## Acyp2 Acylphosphatase-2 in Mus musculus [P56375]

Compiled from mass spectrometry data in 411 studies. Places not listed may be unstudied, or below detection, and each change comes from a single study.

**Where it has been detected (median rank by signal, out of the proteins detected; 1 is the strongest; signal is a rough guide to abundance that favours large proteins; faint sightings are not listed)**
- rectus femoris muscle: #160 of 2700 (1 study)
- extensor digitorum longus muscle: #210 of 3400 (2 studies, 140 to 280)
- skeletal muscle: #230 of 3200 (17 studies, middle half 140 to 380)
- quadriceps muscle: #240 of 3100 (3 studies, 170 to 380)
- soleus muscle: #270 of 3500 (8 studies, middle half 210 to 360)
- flexor digitorum brevis muscle: #210 of 1700 (1 study)
- gastrocnemius muscle: #270 of 2700 (7 studies, 120 to 410)
- right ventricle: #410 of 4800 (4 studies, 370 to 830)
- left ventricle: #410 of 4700 (6 studies, 280 to 830)
- midbrain: #430 of 5100 (1 study)
- tibialis anterior muscle: #300 of 1900 (4 studies, 260 to 480)
- gonadal adipose tissue: #540 of 6400 (1 study)
- spinal cord: #430 of 3300 (5 studies, 330 to 1200)
- muscle: #440 of 3500 (3 studies, 230 to 580)
- heart: #460 of 3400 (36 studies, middle half 310 to 600)
- MIN6 cells: #720 of 8300 (1 study)
- brown adipose tissue: #570 of 4300 (11 studies, middle half 450 to 820)
- subcutaneous adipose tissue: #710 of 6200 (2 studies, 540 to 880)
- sciatic nerve: #740 of 6400 (5 studies, 470 to 1200)
- heart left ventricle: #530 of 2900 (7 studies, 260 to 1700)
- heart infarct border zone: #540 of 2900 (1 study)
- dorsal root ganglion: #900 of 7900 (3 studies, 850 to 1600)
- adipose tissue: #850 of 6500 (1 study)
- visceral adipose tissue: #860 of 6300 (2 studies, 720 to 1000)
- subcutaneous white adipose tissue: #870 of 6100 (3 studies, 580 to 1200)
- triceps brachii muscle: #510 of 2000 (1 study)
- left atrium: #840 of 5300 (2 studies, 460 to 1200)
- right atrium: #860 of 5500 (2 studies, 460 to 1300)
- gonadal white adipocytes: #1000 of 7600 (1 study)
- nucleus accumbens: #890 of 5400 (1 study)
- peripheral nerve: #730 of 2900 (1 study)
- cerebellum: #910 of 4500 (10 studies, middle half 780 to 1500)
- muscle-tendon junction: #800 of 3400 (1 study)
- epididymal white adipose tissue: #970 of 4800 (5 studies, 780 to 1200)
- cerebrospinal fluid: #620 of 1900 (4 studies, 470 to 850)
- brainstem: #1000 of 5000 (2 studies, 690 to 1300)
- thoracic aorta: #1300 of 7900 (1 study)
- hypothalamus: #1100 of 5000 (8 studies, middle half 930 to 1600)
- diaphragm: #1300 of 6100 (1 study)
- aorta: #1100 of 4000 (4 studies, 960 to 2200)
- tendon: #1000 of 3600 (1 study)
- glomeruli: #1800 of 9700 (1 study)
- cardiomyocytes: #760 of 1800 (3 studies, 470 to 800)
- forepaw: #800 of 1800 (1 study)
- neural retina: #1500 of 6200 (2 studies)
- spinal cord neural stem cells: #1400 of 5400 (1 study)
- ventral tegmental area: #1100 of 3200 (1 study)
- kidney: #1400 of 5500 (22 studies, middle half 1300 to 1900)
- urine: #900 of 2000 (1 study)
- lung: #1600 of 6300 (14 studies, middle half 1100 to 2300)
- kidney tubules: #1600 of 6100 (2 studies, 1500 to 1700)
- retina: #1400 of 4500 (9 studies, middle half 1300 to 1600)
- large intestine: #1800 of 7300 (1 study)
- glomerulus: #1800 of 6200 (4 studies, 1100 to 3500)
- corpus callosum: #1700 of 5100 (2 studies, 1300 to 2100)
- frontal cortex: #1500 of 4200 (3 studies, 380 to 3100)
- cultured hippocampal neurons: #1600 of 4400 (1 study)
- brain: #1800 of 5600 (37 studies, middle half 1400 to 2100)
- cerebral cortex: #1800 of 5600 (12 studies, middle half 1300 to 2200)
- forebrain: #1700 of 4700 (2 studies, 1200 to 2100)
- aortic root: #1200 of 2400 (1 study)
- thalamus: #2400 of 8800 (1 study)
- hippocampus: #1700 of 4300 (38 studies, middle half 1400 to 2100)
- neuroblastoma tumor: #2400 of 8200 (2 studies, 1700 to 3000)
- skeletal muscle fibers: #1100 of 1700 (2 studies, 1000 to 1100)
- bone marrow: #2300 of 7600 (2 studies, 1200 to 3400)
- cortex: #2000 of 5400 (2 studies, 1300 to 2600)
- skin fibroblasts: #2000 of 5400 (1 study)
- kidney cortex: #1100 of 1700 (1 study)
- cerebral microvessels: #1300 of 2300 (1 study)
- striatum: #2100 of 5700 (7 studies, 580 to 3200)
- paw skin: #2400 of 6900 (2 studies, 2300 to 2500)
- prefrontal cortex: #2200 of 5600 (4 studies, 1900 to 2300)
- spinal cord stem cell cultures: #2100 of 4900 (1 study)
- nucleus pulposus: #2000 of 4300 (1 study)
- motor cortex: #1400 of 2100 (1 study)
- lens fiber cells: #1500 of 2400 (1 study)
- mammary xenograft tumor (Homo sapiens with Mus musculus): #2800 of 8100 (1 study)
- NSC-34 cells: #2500 of 6300 (1 study)
- pancreatic islets: #2600 of 7200 (4 studies, 2200 to 5900)
- bEnd.3 cells: #2300 of 5300 (2 studies, 1600 to 3000)
- lens: #1700 of 3100 (2 studies, 1600 to 1900)
- astrocytes: #2700 of 6800 (2 studies, 790 to 4600)
- hippocampal CA pyramidal cell layer: #2000 of 3800 (1 study)
- reticulocytes: #1600 of 2500 (1 study)
- calvarial osteoblasts: #2400 of 4800 (1 study)
- small intestine: #2700 of 6000 (2 studies, 1500 to 3800)
- testis: #2900 of 7200 (5 studies, 1500 to 3800)
- sperm: #2400 of 4600 (2 studies, 2200 to 2500)
- Purkinje cells: #1800 of 2600 (1 study)
- cortical neurons: #3000 of 6900 (3 studies, 1700 to 4800)
- splenic red pulp macrophages: #2900 of 6400 (1 study)
- round spermatids: #2900 of 6100 (2 studies, 2300 to 3400)
- peritoneal macrophages: #3100 of 6800 (1 study)
- circle of Willis: #2400 of 4000 (1 study)
- brain endothelial cells: #2700 of 5200 (2 studies, 2000 to 3400)
- jejunum: #3300 of 7600 (2 studies, 1400 to 5300)
- mast cells: #3200 of 6600 (1 study)
- stomach: #3400 of 7700 (3 studies, 1300 to 4000)
- back skin: #2400 of 3600 (1 study)
- cortical astrocytes: #3200 of 6500 (1 study)
- cortical GFP-negative cells: #2700 of 4700 (1 study)
- cardiac outflow tract: #3200 of 6200 (1 study)
- primary neurons: #3800 of 9200 (1 study)
- intestine: #3500 of 7600 (3 studies, 1600 to 4000)
- lung tumor: #2700 of 4400 (1 study)
- thymus: #3600 of 7900 (2 studies, 2000 to 5200)
- NIH-3T3 cells: #3200 of 6200 (4 studies, 2200 to 4300)
- spleen: #3700 of 8200 (6 studies, 1700 to 4600)
- colon: #3800 of 8200 (4 studies, 3300 to 4500)
- muscle stem cells: #3200 of 5900 (2 studies, 1700 to 4700)
- alveolar type 2 cells: #2600 of 3700 (1 study)
- cortico-hippocampal neurons: #2600 of 3800 (1 study)
- dentate gyrus granule cell layer: #2600 of 3700 (1 study)
- cortical cultures: #2800 of 4200 (1 study)
- kidney glomerulus: #4100 of 8800 (1 study)
- ovary: #3600 of 6900 (2 studies, 3400 to 3900)
- pericytes: #3200 of 5000 (1 study)
- liver: #3600 of 6000 (29 studies, middle half 3100 to 4100)
- pluripotent stem cells: #3900 of 7000 (1 study)
- C2C12 cells: #4100 of 7200 (1 study)
- embryonic fibroblasts: #3900 of 6700 (9 studies, middle half 3400 to 4500)
- Neuro-2a cells: #4200 of 7200 (2 studies, 3500 to 4800)
- hippocampal neurons: #4200 of 7300 (2 studies, 3400 to 5100)
- liver sinusoidal endothelial cells: #4100 of 6500 (1 study)
- primary myoblasts: #3900 of 6000 (1 study)
- pancreatic cancer cells: #4300 of 7100 (1 study)
- embryonic stem cells: #4500 of 6900 (2 studies, 3700 to 5200)
- hepatoma cells: #5200 of 8600 (1 study)
- cultured microglia: #4800 of 7000 (1 study)
- hippocampal graft (Homo sapiens with Mus musculus): #5100 of 7600 (1 study)
- B16-F10 cells: #5100 of 7400 (1 study)
- CD8+ T cells: #5400 of 7900 (1 study)

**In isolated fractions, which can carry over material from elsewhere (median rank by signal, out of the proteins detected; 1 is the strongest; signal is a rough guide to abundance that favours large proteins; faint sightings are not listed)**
- skeletal muscle, soluble fraction: #130 of 3100 (1 study)
- skeletal muscle, cytosol: #190 of 1500 (1 study)
- gonadal white adipocytes, culture medium: #440 of 6900 (1 study)
- heart, mitochondria: #340 of 2100 (2 studies, 330 to 350)
- gastrocnemius muscle, soluble fraction: #620 of 4300 (1 study)
- heart, decellularized extracellular matrix: #590 of 2600 (1 study)
- heart left ventricle, soluble fraction: #860 of 5500 (1 study)
- brain microvessels, microvascular fragments: #1200 of 9100 (1 study)
- cerebral cortex, cytosol: #1300 of 8200 (1 study)
- brown adipose tissue, mitochondria: #980 of 4300 (1 study)
- hippocampus, cytosol: #1500 of 7800 (1 study)
- striatum, synaptosomes: #2200 of 7800 (1 study)

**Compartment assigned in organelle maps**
- cytoplasm: liver

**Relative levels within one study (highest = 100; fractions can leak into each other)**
- right ventricle 100, left ventricle 95, left atrium 52, right atrium 43
- brain 100, kidney 83, liver 17
- skeletal muscle 100, heart 37, gonadal adipose tissue 9, subcutaneous white adipose tissue 8, down to liver 1
- dorsal spinal cord 100, sciatic nerve 84, dorsal root ganglion 38, paw skin 12

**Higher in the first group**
- secreted proteins in concentrated culture supernatant of mouse 9091 pancreatic cancer cells; trametinib plus nintedanib (7 days) vs untreated: 1.8x (n=3)
- primary B cells from mouse lymph nodes; activated vs naive: quantified only in Activated control (n=3)
- brain of C57BL/6J mice; 4 weeks vs 1 week of age: 2.5x (n=9)
- brain of adult male C57BL/6 mice; repetitive mild closed head injury with vehicle vs naive uninjured: 1.6x (n=4)
- crude mitochondrial fraction from brown adipose tissue of adult mice; cold (6 °C) for 3 days vs thermoneutrality (30 °C): 1.5x (n=3)
- brown adipose tissue of mice; 12 weeks high-fat diet vs chow diet, in wild type: 1.7x (n=4)
- brown adipose tissue of adult male C57BL/6J mice; diet-induced obesity (high-fat diet) vs normal chow control: 1.6x (n=6)
- cerebrospinal fluid of mice; 18 months vs 3 months of age, A30P transgenic: 6.9x (n=6)
- mouse CCE embryonic stem cells; Lsd1 knockout vs wild type: 1.8x (n=4)
- ultrapure mitochondria isolated from hearts of 17-week-old mice; Ssbp1 knockout vs control: 1.5x (n=5)
- Percoll-purified mitochondria from hearts of mice; Tfam knockout vs control: 1.6x (n=2)
- Percoll-purified mitochondria from hearts of mice; Mterf4 knockout vs control: 1.5x (n=4)
- inguinal white adipose tissue of adult male C57BL/6J mice; high-fat diet-induced obesity vs chow-fed control: 2.1x (n=5)
- kidney lysosomal fractions of mice; AEP knockout vs wild type: 5.7x (n=3)
- kidney of C57BL/6J mice; 4 weeks vs 1 week of age: 2.1x (n=10)
- whole lenses of postnatal day 1 C57BL/6J mice vs whole lenses of embryonic day 15.5 C57BL/6J mice; postnatal day 1 vs embryonic day 15.5, wild type: 1.5x (n=3)
- whole lenses of postnatal day 30 C57BL/6J mice vs whole lenses of postnatal day 1 C57BL/6J mice; postnatal day 30 vs postnatal day 1, wild type: 1.9x (n=3)
- Lin-negative leukemia stem cells sorted from spleens of leukemic mice; Slc6a6 (TauT) knockout vs wild type: 3x (n=5)
- liver of male C57BL/6 mice; CCl4 vs olive oil control: 1.4x (n=3)
- livers of adult female mice after 24 h fasting; hepatocyte Tsc1 knockout with RagA GTP vs wild type: 2x (n=4)
- liver of mice; with gut microbiota vs germ-free, both fed high oleic safflower oil diet: 2.1x (n=5)
- liver of adult male mice; fast food-mimicking diet vs low-fat diet, both at 22 °C for 24 weeks: 1.9x (n=6)
- liver of mice; high-fat diet vs normal chow diet: 1.6x (n=8)
- quiescent primary lung fibroblasts from mice, grown to confluence in culture; 450 mOsm/l medium vs 350 mOsm/l control, both at 37 °C: 1.4x (n=2)
- cultured primary mouse mast cells; IgE and IL-4 vs untreated: 1.6x (n=4)
- cultured primary mouse mast cells; IgE, IL-4 and IL-33 vs untreated: 1.6x (n=4)
- allograft tumors of mouse melanoma cells grown in C57BL/6 mice; Ndufs4 knockout vs non-targeting control: 1.7x (n=4)
- mouse MH22a hepatoma cells; tirapazamine-resistant subline (kept in 5 µM tirapazamine) vs parental line: 2.4x (n=3)
- sciatic nerve of C57BL/6J mice; 14-week-old vs 4-week-old females: 1.9x (n=3)
- sorted male germ cells from mouse testis; early diplotene vs late pachytene spermatocytes: 1.7x (n=3)
- subcutaneous white adipose tissue of male C57BL/6J mice; cold (5 °C) vs thermoneutral (30 °C), 3 weeks: 2.1x (n=5)

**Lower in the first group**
- EpCAM+ colonic epithelial cells sorted from distal colon of C57BL/6 mice; wild-type C. rodentium-attached cells (6 dpi) vs uninfected: 1.5x (n=3)
- EpCAM+ colonic epithelial cells sorted from distal colon of C57BL/6 mice; CRM12 C. rodentium-attached cells (6 dpi) vs uninfected: 1.3x (n=3)
- mouse embryonic fibroblasts and early iPSC colonies during reprogramming with Yamanaka factors; CYLD-deficient vs wild-type, day 3 of reprogramming: 2.6x (n=3)
- mouse embryonic fibroblasts and early iPSC colonies during reprogramming with Yamanaka factors; CYLD-deficient vs wild-type, day 4 of reprogramming: 4x (n=3)
- mouse CCE embryonic stem cells; wild-type LSD1 rescue vs Lsd1 knockout: 1.9x (n=4)
- mouse CCE embryonic stem cells; catalytic-mutant LSD1 (A540E/K662A) rescue vs Lsd1 knockout: 1.5x (n=4)
- medium conditioned for 24 h by gonadal white adipose tissue adipocytes from high-fat-diet-fed mice; medium from Atg7 knockout adipocytes vs medium from wild type adipocytes, both on high-fat diet: 2.7x (n=4)
- hearts of mice; AAV wild-type Rbm20 vs PBS, in wild-type mice: 1.4x (n=4)
- heart of mice fed regular chow or nicotinamide riboside chow; Taz knockout vs wild type, both on regular chow: 2.2x (n=6)
- hippocampus of 10-week-old male mice; CMTR1 conditional knockout (Emx1-Cre) vs wild type: 1.5x (n=4)
- kidney of male mice; ischemia-reperfusion injury vs sham, both on control diet: 1.7x (n=3)
- right ventricle of mice; Pkp2 conditional knockout vs control: 1.6x (n=5)

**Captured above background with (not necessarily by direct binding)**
- streptavidin pull-downs of APEX2-biotinylated proteins from the striatum of adult mice with Anxa1-Cre-targeted dopamine axons; Anxa1-Cre APEX2 pull-down vs Cre-negative control, Lrrk2 G2019S vehicle: quantified only in G2019S vehicle (n=3)

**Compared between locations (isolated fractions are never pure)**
- Mus musculus; dorsal spinal cord vs dorsal root ganglia: 2.6x higher (n=6)
- heart tissue of mice; left atrium vs left ventricle: 1.8x lower (n=3)
- Mus musculus; liver vs brain: 5.9x lower (n=2)
- Mus musculus; lung vs kidney: quantified only in kidney (n=3)
- heart tissue of mice; right atrium vs right ventricle: 2.1x lower (n=3)